**Mus musculus Thioredoxin-related transmembrane protein 2 (Tmx2) (entries 1 to 169 of 339)**

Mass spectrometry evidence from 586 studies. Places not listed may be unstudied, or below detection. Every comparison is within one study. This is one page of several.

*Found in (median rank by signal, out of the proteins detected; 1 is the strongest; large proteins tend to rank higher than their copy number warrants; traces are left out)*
Hepa 1-6 cells	#280 of 7800 (1 study)
midbrain	#460 of 5100 (1 study)
forebrain	#710 of 7600 (1 study)
astrocytes	#680 of 6800 (2 studies, 670 to 690)
orthotopic ovarian tumor	#260 of 930 (1 study)
Neuro-2a cells	#820 of 6900 (3 studies, 430 to 1800)
dorsal root ganglion	#910 of 7900 (3 studies, 670 to 2300)
gastric epithelial cells	#700 of 4400 (1 study)
intestinal epithelial cells	#920 of 7300 (1 study)
MIN6 cells	#1000 of 8300 (1 study)
forebrain excitatory neurons	#820 of 4700 (1 study)
pancreatic cancer organoids	#880 of 5100 (1 study)
primary neurons	#1200 of 9200 (1 study)
hippocampal neurons	#1200 of 7300 (2 studies, 680 to 1600)
brainstem	#960 of 5000 (2 studies, 800 to 1100)
large intestine	#1200 of 7300 (1 study)
spinal cord	#820 of 3400 (4 studies, 590 to 1000)
stomach	#1400 of 7700 (3 studies, 790 to 2300)
gonadal adipose tissue	#1300 of 6400 (1 study)
pancreatic islets	#1400 of 7200 (4 studies, 840 to 1700)
kidney tubules	#1300 of 6100 (2 studies, 990 to 1600)
cardiomyocytes	#720 of 1800 (3 studies, 690 to 1200)
circle of Willis	#1100 of 4000 (1 study)
rod photoreceptors	#570 of 1100 (1 study)
nucleus accumbens	#1300 of 5400 (1 study)
embryonic cerebral cortex	#1400 of 6200 (2 studies)
medial prefrontal cortex	#890 of 2400 (1 study)
intestinal crypt (Paneth cell-enriched)	#580 of 1000 (1 study)
frontal cortex	#1400 of 5400 (2 studies, 1100 to 1700)
small intestine	#1500 of 6000 (2 studies, 690 to 2200)
ventral tegmental area	#1100 of 3200 (1 study)
lens	#1100 of 3200 (1 study)
cerebellum	#1200 of 3600 (11 studies, middle half 970 to 1300)
cardiac outflow tract	#1500 of 6200 (1 study)
colon epithelium (Mus musculus with Citrobacter rodentium)	#1600 of 6300 (1 study)
thalamus	#1900 of 8800 (1 study)
mixed forebrain culture	#1200 of 3300 (1 study)
tenocytes	#1600 of 6200 (1 study)
cerebral microvessels	#970 of 2300 (1 study)
neural retina	#1600 of 6200 (2 studies, 1200 to 2000)
left ventricle	#1400 of 4800 (5 studies, 1100 to 2300)
hypothalamus	#1300 of 3900 (9 studies, middle half 1100 to 1500)
spinal cord neural stem cells	#1500 of 5400 (1 study)
brain endothelial cells	#1400 of 4300 (5 studies, 740 to 1400)
hippocampal CA pyramidal cell layer	#1300 of 3800 (1 study)
striatum	#1600 of 5700 (7 studies, 620 to 2300)
brain	#1500 of 5400 (39 studies, middle half 1200 to 1800)
cortex	#1200 of 3400 (4 studies, 490 to 2000)
right ventricle	#1500 of 4900 (3 studies, 1000 to 1900)
retina	#1300 of 3800 (14 studies, middle half 950 to 1500)
left atrium	#1500 of 5300 (2 studies, 1100 to 2000)
cortical neurons	#1500 of 5200 (8 studies, middle half 1300 to 2200)
hippocampal slice culture	#910 of 1800 (1 study)
hepatocytes	#1500 of 4900 (4 studies, 980 to 1800)
corpus callosum	#1500 of 5100 (2 studies, 1300 to 1800)
cone photoreceptors	#730 of 1100 (1 study)
B16 cells	#1600 of 5600 (1 study)
cerebral cortex	#1500 of 4800 (14 studies, middle half 1300 to 1800)
liver-recruited macrophages	#1500 of 4600 (1 study)
naive CD4+ T cells	#1400 of 4200 (2 studies, 1200 to 1600)
pancreas	#1900 of 7400 (2 studies, 1800 to 2000)
Purkinje cells	#1100 of 2600 (1 study)
intestinal organoids	#1600 of 5300 (2 studies, 1200 to 2100)
intestinal crypts	#1400 of 3800 (2 studies, 1300 to 1500)
IMG microglial cells	#2000 of 7700 (2 studies, 1800 to 2100)
cecal submucosal edema	#1000 of 2100 (1 study)
skeletal muscle	#1300 of 3500 (12 studies, middle half 1100 to 1700)
spinal cord stem cell cultures	#1600 of 4900 (1 study)
fetal liver HSPCs	#1400 of 3800 (1 study)
spermatogonia	#1800 of 5900 (2 studies, 1500 to 2100)
kidney	#1800 of 5700 (21 studies, middle half 1500 to 2100)
glomeruli	#2300 of 9700 (1 study)
dentate gyrus granule cell layer	#1400 of 3700 (1 study)
small intestine epithelium	#1500 of 4200 (2 studies, 1400 to 1700)
C2C12 myotubes	#1700 of 5300 (2 studies, 1700 to 1800)
right atrium	#1800 of 5500 (2 studies, 1200 to 2400)
hippocampus	#1600 of 4300 (40 studies, middle half 1300 to 1900)
inhibitory forebrain neurons	#1500 of 3800 (1 study)
heart	#1600 of 4200 (26 studies, middle half 1300 to 1800)
brown adipose tissue	#1700 of 4700 (8 studies, middle half 1500 to 2300)
macrophages	#1800 of 5500 (2 studies, 1200 to 2500)
subcutaneous adipose tissue	#2300 of 8700 (1 study)
J774A.1 cells	#1900 of 5900 (1 study)
cortico-hippocampal neurons	#1600 of 3800 (1 study)
skeletal muscle fibers	#1100 of 1800 (1 study)
thoracic aorta	#2300 of 7900 (1 study)
colon	#2200 of 7500 (5 studies, 2000 to 3100)
Y1 cells	#1500 of 3400 (1 study)
tendon	#1600 of 3600 (1 study)
adipose tissue	#2100 of 6500 (1 study)
dentate gyrus	#1800 of 4700 (1 study)
B16-F10 cells	#2300 of 7400 (1 study)
visceral adipose tissue	#2500 of 8700 (1 study)
heart left ventricle	#1700 of 4200 (5 studies, 870 to 2700)
C2C12 cells	#2300 of 7200 (1 study)
gonadal white adipocytes	#2400 of 7600 (1 study)
subcutaneous white adipose tissue	#2100 of 6100 (3 studies, 1500 to 3000)
splenic red pulp macrophages	#2200 of 6400 (1 study)
hepatoma cells	#2500 of 8600 (1 study)
cortical neurons (Mus musculus with West Nile virus)	#1900 of 4800 (1 study)
CGR8 cells	#2200 of 6000 (1 study)
Paneth cells	#1900 of 4600 (1 study)
intestine	#2500 of 7600 (3 studies, 1800 to 3900)
pancreatic epithelial cells	#2100 of 5400 (1 study)
liver	#2100 of 5300 (65 studies, middle half 1800 to 2600)
bone marrow-derived macrophages	#2300 of 6200 (8 studies, middle half 2000 to 3100)
jejunum	#2100 of 5400 (3 studies, 2100 to 2600)
glomerulus	#2100 of 5100 (4 studies, 790 to 4200)
prefrontal cortex	#2200 of 5600 (4 studies, 920 to 2500)
spleen	#2600 of 7800 (8 studies, middle half 2200 to 3100)
kidney glomerulus	#2800 of 8800 (1 study)
tibialis anterior muscle	#1600 of 3000 (1 study)
bone marrow-derived dendritic cells (Mus musculus with Murine coronavirus)	#1500 of 2600 (1 study)
spinal cord macrophages	#2800 of 8400 (1 study)
pancreatic cancer cells	#2500 of 7100 (1 study)
fibroblasts	#2400 of 6400 (2 studies, 2200 to 2600)
Ba/F3 cells	#2200 of 5300 (2 studies, 2100 to 2400)
Paneth cells (Mus musculus with Salmonella enterica)	#2100 of 4600 (1 study)
bone marrow-derived dendritic cells	#1500 of 2600 (1 study)
aortic root	#1500 of 2400 (1 study)
T cells	#2400 of 6100 (3 studies, 2300 to 3200)
GT1-7 cells	#1900 of 3700 (1 study)
cultured microglia	#2600 of 7000 (1 study)
bone marrow	#2700 of 7600 (2 studies, 1400 to 4000)
olfactory bulb	#1900 of 3600 (3 studies, 1300 to 2000)
primary hepatocytes	#2200 of 4900 (2 studies, 1800 to 2600)
epididymal white adipose tissue	#2300 of 5500 (4 studies, 1800 to 3200)
cultured hippocampal neurons	#2100 of 4400 (1 study)
heart infarct border zone	#1700 of 2900 (1 study)
sciatic nerve	#2700 of 7000 (3 studies, 2100 to 2800)
BMA3.1A7 cells	#2400 of 5500 (1 study)
embryonic stem cells	#2300 of 5200 (20 studies, middle half 1700 to 2600)
anterior presomitic mesoderm	#2800 of 7500 (1 study)
submandibular gland	#2000 of 3900 (1 study)
testis	#2700 of 7200 (5 studies, 2300 to 6100)
embryonic fibroblasts	#2600 of 6500 (18 studies, middle half 2400 to 3100)
quadriceps muscle	#2200 of 4700 (2 studies, 2100 to 2300)
posterior presomitic mesoderm	#2800 of 7400 (1 study)
diaphragm	#2500 of 6100 (1 study)
soleus muscle	#2300 of 4900 (4 studies, 2100 to 2900)
hematopoietic progenitor cells	#2700 of 6600 (1 study)
immortalized macrophages	#2300 of 4900 (1 study)
cancer-associated fibroblasts	#2500 of 5500 (1 study)
Th2 cells	#2800 of 7200 (2 studies, 670 to 4900)
superior mesenteric artery	#1600 of 2400 (1 study)
somites	#2900 of 7500 (1 study)
RAW264.7 cells	#2400 of 5300 (3 studies, 2400 to 3000)
cortical astrocytes	#2700 of 6500 (1 study)
Hoxb8 progenitor cells	#2300 of 4800 (1 study)
mast cells	#2700 of 6600 (1 study)
mini-oocytes	#2600 of 6000 (1 study)
CD8+ T cells	#2800 of 6800 (10 studies, middle half 2600 to 3600)
activated B cells	#3000 of 7800 (2 studies, 2600 to 3400)
lymph node fibroblastic reticular cells	#1800 of 2800 (1 study)
lung tumor	#2500 of 5500 (1 study)
neuroblastoma tumor	#3100 of 8200 (2 studies, 2000 to 4200)
CD4+ T cells	#2900 of 7200 (4 studies, 1400 to 4700)
natural killer cells	#2400 of 4600 (1 study)
proximal colon	#2700 of 5900 (1 study)
neocortex	#2500 of 5100 (1 study)
lung fibroblasts	#2900 of 7100 (1 study)
sperm	#2300 of 4600 (2 studies, 2200 to 2500)
Hoxb8-derived macrophages	#2500 of 5100 (2 studies, 2300 to 2700)
thymus	#3100 of 7900 (2 studies, 2700 to 3600)
cortical thymic epithelial cells	#1900 of 2900 (1 study)
blastocyst	#2300 of 4400 (3 studies, 1300 to 2400)
mesangial cells	#2100 of 3500 (1 study)
NCU10K cells	#2100 of 3600 (1 study)
blood progenitor cells	#3200 of 8300 (1 study)